Title: Obg-like ATPase 1 (NCU02044), Neurospora crassa

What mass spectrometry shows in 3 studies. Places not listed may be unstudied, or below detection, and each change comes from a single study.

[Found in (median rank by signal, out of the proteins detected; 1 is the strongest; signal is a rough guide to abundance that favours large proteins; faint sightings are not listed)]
  mycelium	rank 130 of 3600 (1 study)
  conidia	rank 140 of 3600 (1 study)
  cultured cells	rank 170 of 3200 (2 studies, 120 to 220)